== OMT1 (Flavone 3'-O-methyltransferase 1), Arabidopsis thaliana [Q9FK25] ==

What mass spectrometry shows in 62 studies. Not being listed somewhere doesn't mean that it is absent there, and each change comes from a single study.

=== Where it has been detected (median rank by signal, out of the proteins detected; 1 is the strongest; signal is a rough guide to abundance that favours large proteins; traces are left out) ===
• root | #430 of 4800 (7 studies, 180 to 1200)
• whole plant | #490 of 4600 (5 studies, 190 to 1200)
• seedling | #520 of 3800 (21 studies, middle half 370 to 580)
• leaf epidermis | #620 of 3700 (1 study)
• leaf epidermis (Arabidopsis thaliana with Fusarium graminearum) | #660 of 3600 (1 study)
• shoot | #720 of 4100 (6 studies, 260 to 2700)
• seedling (Arabidopsis thaliana with Actinacidiphila cocklensis) | #620 of 2400 (1 study)
• seedling (Arabidopsis thaliana with Actinacidiphila bryophytorum) | #670 of 2400 (1 study)
• leaf trichomes | #430 of 940 (1 study)
• leaf | #730 of 2600 (13 studies, middle half 610 to 1500)
• rosette | #850 of 2500 (5 studies, 190 to 1200)
• seed | #2300 of 7800 (1 study)
• cell suspension culture | #2200 of 4800 (1 study)

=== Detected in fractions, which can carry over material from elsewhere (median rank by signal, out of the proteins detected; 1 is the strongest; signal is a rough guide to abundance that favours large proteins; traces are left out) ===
• hypocotyl, cytosol | #87 of 2900 (1 study)
• cotyledon, soluble fraction | #78 of 1800 (1 study)
• seed, polysomes | #340 of 5300 (1 study)
• root, plasma membrane | #980 of 4800 (1 study)
• seed, monosomes | #1300 of 5900 (1 study)

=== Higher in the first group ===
• phosphate vs phosphate-starved — Arabidopsis thaliana suspension cell cultures — 2.7× (n=4)
• phosphite vs phosphate-starved — Arabidopsis thaliana suspension cell cultures — 2× (n=4)
• YFP-AFP2 overexpression vs Col-0 wild type — dry seeds of Arabidopsis thaliana — 13× (n=3)
• YFP-AFP2 overexpression vs dwa1 dwa2 double mutant, both in dwa1 dwa2 background — dry seeds of Arabidopsis thaliana — 2.7× (n=3)
• 8 h high light vs normal light — leaves of 5-week-old Arabidopsis thaliana Col-0 plants — 1.6× (n=4)
• 48 h vs 26 h after imbibition — seeds of Arabidopsis thaliana Col-0 — 4.1× (n=3)
• 72 h vs 48 h after imbibition — seeds of Arabidopsis thaliana Col-0 — 2.5× (n=3)
• 72 h white light vs 0 h (etiolated) — whole seedlings of Arabidopsis thaliana Col-0 grown 3 days in the dark — 1.7× (n=3)
• 96 h white light vs 0 h (etiolated) — whole seedlings of Arabidopsis thaliana Col-0 grown 3 days in the dark — 1.7× (n=3)
• 150 mM NaCl for 2 days vs untreated, in Col-0 — seedlings of Arabidopsis thaliana Col-0 — 1.8× (n=3)
• proUBQ10::sfGFP-MfnG (OMY-producing) vs wild type — shoots of 14-day-old Arabidopsis thaliana seedlings grown on MS Gelzan plates — 2× (n=3)
• nitrogen starvation vs control with nitrogen — Arabidopsis thaliana Col-0 plants — 1.9× (n=4)
• nitrogen starvation vs control with nitrogen, in atg5 knockout — Arabidopsis thaliana plants — 1.7× (n=4)
• nitrogen starvation vs control with nitrogen, in atg8 nine-gene mutant — Arabidopsis thaliana plants — 1.5× (n=4)

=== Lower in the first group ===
• iron deficiency vs control — rosette leaves of hydroponically grown Arabidopsis thaliana Col-0 plants — 1.6× (n=4)
• simultaneous copper and iron deficiency vs control — rosette leaves of hydroponically grown Arabidopsis thaliana Col-0 plants — 1.7× (n=4)
• 10 mM KNO3 vs 1 mM KNO3, in anac mutant — roots of 11-day-old Arabidopsis thaliana seedlings — 1.7× (n=3)
• imbibed (48 h) vs after-ripened seeds, monosomal fraction — seeds of Arabidopsis thaliana accession Cvi-0 — 2.6× (n=3)
• Cvi-0 vs Col-0, imbibed seeds, monosomal fraction — seeds of Arabidopsis thaliana accession Cvi-0 vs seeds of Arabidopsis thaliana accession Col-0 — 2.8× (n=3)
• Cvi-0 vs Col-0, imbibed seeds, polysomal fraction — seeds of Arabidopsis thaliana accession Cvi-0 vs seeds of Arabidopsis thaliana accession Col-0 — 2.8× (n=3)

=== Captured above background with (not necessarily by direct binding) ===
• SWP73A-YFP pull-down vs YFP-only control — anti-GFP pull-downs from three-week-old Arabidopsis thaliana plants — 2.4× (n=6)
• SWP73B-YFP pull-down vs YFP-only control — anti-GFP pull-downs from three-week-old Arabidopsis thaliana plants — 3.6× (n=6)

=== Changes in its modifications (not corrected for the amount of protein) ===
• K172 ubiquitination (K-ε-GG) (Q9FK25): dexamethasone (10 µM, 6 h, VND7 induction) vs mock, in VND7-VP16-GR line — 10-day-old Arabidopsis thaliana seedlings — 1.7× lower (n=4)
• K224 ubiquitination (K-ε-GG) (Q9FK25): dexamethasone (10 µM, 6 h, VND7 induction) vs mock, in VND7-VP16-GR line — 10-day-old Arabidopsis thaliana seedlings — 2× lower (n=4)
• K338 ubiquitination (K-ε-GG) (Q9FK25): dexamethasone (10 µM, 6 h, VND7 induction) vs mock, in VND7-VP16-GR line — 10-day-old Arabidopsis thaliana seedlings — 1.7× lower (n=4)
• K63 ubiquitination (K-ε-GG) (Q9FK25): dexamethasone (10 µM, 6 h, VND7 induction) vs mock, in VND7-VP16-GR line — 10-day-old Arabidopsis thaliana seedlings — quantified only in VND7 mock (n=4)